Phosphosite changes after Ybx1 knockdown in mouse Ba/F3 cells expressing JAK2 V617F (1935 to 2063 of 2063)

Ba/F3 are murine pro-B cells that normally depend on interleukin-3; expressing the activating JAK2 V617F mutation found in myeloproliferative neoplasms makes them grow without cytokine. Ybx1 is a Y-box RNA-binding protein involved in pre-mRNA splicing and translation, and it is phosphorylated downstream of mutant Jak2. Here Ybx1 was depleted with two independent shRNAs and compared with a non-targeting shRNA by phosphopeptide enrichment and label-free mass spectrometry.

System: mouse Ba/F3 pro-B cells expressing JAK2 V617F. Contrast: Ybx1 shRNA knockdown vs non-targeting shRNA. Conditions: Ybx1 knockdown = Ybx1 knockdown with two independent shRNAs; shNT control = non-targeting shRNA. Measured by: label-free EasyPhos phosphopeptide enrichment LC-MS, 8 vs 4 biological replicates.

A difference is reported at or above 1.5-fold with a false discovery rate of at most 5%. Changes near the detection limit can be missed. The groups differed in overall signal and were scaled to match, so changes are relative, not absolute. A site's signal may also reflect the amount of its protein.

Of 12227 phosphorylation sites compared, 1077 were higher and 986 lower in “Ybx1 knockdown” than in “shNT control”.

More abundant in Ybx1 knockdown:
symbol,site,accession,name,fold
Sun2,S12,Q8BJS4,SUN domain-containing protein 2,1.5×
Clk1,S137,P22518,Dual specificity protein kinase CLK1,1.5×
Tcf20,S669,Q9EPQ8,Transcription factor 20,1.5×
Rab44,S436,Q8CB87,Ras-related protein Rab-44,1.5×
Prcc,S157,Q9EQC8,Papillary Renal Cell carcinoma (Translocation-associated),1.5×
Nop56,S521,Q9D6Z1,Nucleolar protein 56,1.5×
Slk,S347,O54988,STE20-like serine/threonine-protein kinase,1.5×
Sipa1l1,S1567,Q8C0T5,Signal-induced proliferation-associated 1-like protein 1,1.5×
Ddx20,T494,Q9JJY4,Probable ATP-dependent RNA helicase DDX20,1.5×
Simc1,S8 and/or S11,E9Q6E9,SUMO-interacting motif-containing protein 1,1.5×
Srrm1,T913,Q52KI8,Serine/arginine repetitive matrix protein 1,1.5×
Smarcad1,T54,Q04692,SWI/SNF-related matrix-associated actin-dependent regulator of chromatin subfamily A containing DEAD/H box 1,1.5×
Slc45a4,S44,Q0P5V9,Solute carrier family 45 member 4,1.5×
G3bp1,S149,P97855,Ras GTPase-activating protein-binding protein 1,1.5×
Ccdc88b,S1384,Q4QRL3,Coiled-coil domain-containing protein 88B,1.5×
Phip,S1283,Q8VDD9,PH-interacting protein,1.5×
Psd4,S458,Q8BLR5,PH and SEC7 domain-containing protein 4,1.5×
Arhgap11a,S545,Q80Y19,Rho GTPase-activating protein 11A,1.5×
Camsap1,S734,A2AHC3,Calmodulin-regulated spectrin-associated protein 1,1.5×
Ercc6l,S852,Q8BHK9,DNA excision repair protein ERCC-6-like,1.5×
Zmynd8,S419,Q3UH28,"Zinc finger, MYND-type containing 8",1.5×
Srbd1,S168,Q497V5,S1 RNA-binding domain-containing protein 1,1.5×
Irs2,S1138,P81122,Insulin receptor substrate 2,1.5×
Smg8,S668,Q8VE18,Nonsense-mediated mRNA decay factor SMG8,1.5×
Prkar2b,S112,P31324,cAMP-dependent protein kinase type II-beta regulatory subunit,1.5×
Stag2,S1058,O35638,Cohesin subunit SA-2,1.5×
Phf3,S658,B2RQG2,PHD finger protein 3,1.5×
Ipo8,S902 and/or S903,Q7TMY7,Importin-8,1.5×
Raver1,S6,Q9CW46,Ribonucleoprotein PTB-binding 1,1.5×
Trim28,S624,Q62318,Transcription intermediary factor 1-beta,1.5×
Peak1,S852,Q69Z38,Inactive tyrosine-protein kinase PEAK1,1.5×
Ppp1r2,S122,Q9DCL8,Protein phosphatase inhibitor 2,1.5×
Dtnbp1,S340,Q91WZ8,Dysbindin,1.5×
Phip,S1281,Q8VDD9,PH-interacting protein,1.5×
Zyx,S272,Q62523,Zyxin,1.5×
Cenpu,S106,Q8C4M7,Centromere protein U,1.5×
Srrm2,T2281,Q8BTI8,Serine/arginine repetitive matrix protein 2,1.5×
Ncor1,S2449,Q60974,Nuclear receptor corepressor 1,1.5×
Huwe1,S3810,Q7TMY8,E3 ubiquitin-protein ligase HUWE1,1.5×
Cfl1,S3,P18760,Cofilin-1,1.5×
Tpr,S1259,F6ZDS4,Nucleoprotein TPR,1.5×
Retreg3,S436 and/or T440,Q9CQV4,Reticulophagy regulator 3,1.5×
Dennd1a,S520,Q8K382,DENN domain-containing protein 1A,1.5×
Ccdc174,S149,Q3U155,Coiled-coil domain-containing protein 174,1.5×
Srrm1,S461,Q52KI8,Serine/arginine repetitive matrix protein 1,1.5×
Fnbp4,S440,Q6ZQ03,Formin-binding protein 4,1.5×
Srrm1,S795,Q52KI8,Serine/arginine repetitive matrix protein 1,1.5×
Leo1,S280,Q5XJE5,RNA polymerase-associated protein LEO1,1.5×
Stag2,S1061,O35638,Cohesin subunit SA-2,1.5×
Slc43a1,S277,Q8BSM7,Large neutral amino acids transporter small subunit 3,1.5×
Iws1,S343,Q8C1D8,Protein IWS1 homolog,1.5×
Kmt2c,S4292 and/or S4296,Q8BRH4,Histone-lysine N-methyltransferase 2C,1.5×
Add3,S664,Q9QYB5,Gamma-adducin,1.5×
Huwe1,S2362,Q7TMY8,E3 ubiquitin-protein ligase HUWE1,1.5×
Kif22,S407,Q3V300,Kinesin-like protein KIF22,1.5×
Iws1,S345,Q8C1D8,Protein IWS1 homolog,1.5×
Morc3,S500,F7BJB9,MORC family CW-type zinc finger protein 3,1.5×
Zc3hc1,S337,Q80YV2,Zinc finger C3HC-type protein 1,1.5×
Frg1,S201,P97376,Protein FRG1,1.5×
Map3k4,S449,O08648,Mitogen-activated protein kinase kinase kinase 4,1.5×
Zeb1,S1004,Q64318,Zinc finger E-box-binding homeobox 1,1.5×
Nbas,S472,E9Q411,Neuroblastoma amplified sequence,1.5×
Sptbn1,S2102,Q62261,"Spectrin beta chain, non-erythrocytic 1",1.5×
Ccar2,S458,Q8VDP4,Cell cycle and apoptosis regulator protein 2,1.5×
Dtl,T515,Q3TLR7,Denticleless protein homolog,1.5×
Slk,S354,O54988,STE20-like serine/threonine-protein kinase,1.5×
Pdxdc1,T691,Q99K01,Pyridoxal-dependent decarboxylase domain-containing protein 1,1.5×
Hivep1,S2282,Q03172,Zinc finger protein 40,1.5×
Tra2a,S82 and/or S84,Q6PFR5,Transformer-2 protein homolog alpha,1.5×
Myl12b,T19,Q3THE2,Myosin regulatory light chain 12B,1.5×
Gatad2a,S103,Q8CHY6,Transcriptional repressor p66 alpha,1.5×
Mki67,T2283,E9PVX6,Proliferation marker protein Ki-67,1.5×
Srrm2,S1334,Q8BTI8,Serine/arginine repetitive matrix protein 2,1.5×
Sptbn1,S2339,Q62261,"Spectrin beta chain, non-erythrocytic 1",1.5×
Wdr44,S5,Q6NVE8,WD repeat-containing protein 44,1.5×
Rffl,S240,Q6ZQM0,E3 ubiquitin-protein ligase rififylin,1.5×
Ncaph,T43,Q8C156,Condensin complex subunit 2,1.5×
Arid4b,S1155,A2CG63,AT-rich interactive domain-containing protein 4B,1.5×
Clspn,S46,Q80YR7,Claspin,1.5×
Glcci1,S384,Q8K3I9,Glucocorticoid-induced transcript 1 protein,1.5×
Bod1l,S480 and/or S482,E9Q6J5,Biorientation of chromosomes in cell division protein 1-like 1,1.5×
Mdc1,S1443,Q5PSV9,Mediator of DNA damage checkpoint protein 1,1.5×
Mier3,S52,Q3UHF3,Mesoderm induction early response protein 3,1.5×

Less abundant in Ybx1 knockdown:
symbol,residue,protein id,name,fold
Epn1,S416,Q80VP1,Epsin-1,1.5×
Ncoa1,S372,P70365,Nuclear receptor coactivator 1,1.5×
Ticrr,S934,Q8BQ33,Treslin,1.5×
Pja1,S137,O55176,E3 ubiquitin-protein ligase Praja-1,1.5×
Akap17b,S704,A2A3V1,A-kinase anchor protein 17B,1.5×
Yeats2,T512,Q3TUF7,YEATS domain-containing protein 2,1.5×
Zc3hav1,S538,Q3UPF5,Zinc finger CCCH-type antiviral protein 1,1.5×
Champ1,S309,Q8K327,Chromosome alignment-maintaining phosphoprotein 1,1.5×
Vcpip1,S746,Q8CDG3,Deubiquitinating protein VCPIP1,1.5×
Cd2ap,S458,Q9JLQ0,CD2-associated protein,1.5×
Tiam1,S726,Q60610,T-lymphoma invasion and metastasis-inducing protein 1,1.5×
Rai1,S1332,Q61818,Retinoic acid-induced protein 1,1.5×
Ogfr,S403,Q99PG2,Opioid growth factor receptor,1.5×
Sos1,S1123,Q62245,Son of sevenless homolog 1,1.5×
Bms1,S634,Q6PGF5,"BMS1 homolog, ribosome assembly protein (Yeast)",1.5×
Pxn,S340,Q8VI36,Paxillin,1.5×
Col15a1,S615,O35206,Collagen alpha-1(XV) chain,1.5×
Spn,S394,P15702,Leukosialin,1.5×
Grb7,S364,Q03160,Growth factor receptor-bound protein 7,1.5×
Ubxn6,S36,Q99PL6,UBX domain-containing protein 6,1.5×
Vgll4,S58,Q80V24,Transcription cofactor vestigial-like protein 4,1.5×
Eps15l1,S229,Q60902,Epidermal growth factor receptor substrate 15-like 1,1.5×
Itpkb,S48,B2RXC2,Kinase,1.5×
Tacc1,S376,Q6Y685,Transforming acidic coiled-coil-containing protein 1,1.5×
Pikfyve,S1753,Q9Z1T6,1-phosphatidylinositol 3-phosphate 5-kinase,1.5×
Bap1,S292,Q99PU7,Ubiquitin carboxyl-terminal hydrolase BAP1,1.5×
Crtc1,T423 and/or S429,Q68ED7,CREB-regulated transcription coactivator 1,1.5×
Dnttip2,S108,Q8R2M2,Deoxynucleotidyltransferase terminal-interacting protein 2,1.5×
Top2b,S1539,Q64511,DNA topoisomerase 2-beta,1.5×
Ybx1,S312,P62960,Y-box-binding protein 1,1.5×
Pag1,S295,Q3U1F9,Phosphoprotein associated with glycosphingolipid-enriched microdomains 1,1.5×
Xpo6,T204,Q924Z6,Exportin-6,1.5×
Rbm10,S797,Q99KG3,RNA-binding protein 10,1.5×
Rpf1,S32,Q7TND5,Ribosome production factor 1,1.5×
Map1s,S462,Q8C052,Microtubule-associated protein 1S,1.5×
Esco2,S200,Q8CIB9,N-acetyltransferase ESCO2,1.5×
Pcnt,S1437,P48725,Pericentrin,1.5×
Virma,S222,A2AIV2,Protein virilizer homolog,1.5×
Dnttip2,S133 and/or S137 and/or S140,Q8R2M2,Deoxynucleotidyltransferase terminal-interacting protein 2,1.5×
Rsf1,S1262,E9Q4Y2,,1.5×
Srrm2,S1360,Q8BTI8,Serine/arginine repetitive matrix protein 2,1.5×
Mark3,T548,Q03141,MAP/microtubule affinity-regulating kinase 3,1.5×
Scrib,S821,Q80U72,Protein scribble homolog,1.5×
E2f7,S427,Q6S7F2,Transcription factor E2F7,1.5×
Rnf213,S2234,E9Q555,E3 ubiquitin-protein ligase RNF213,1.5×
Pml,S404,Q60953,Protein PML,1.5×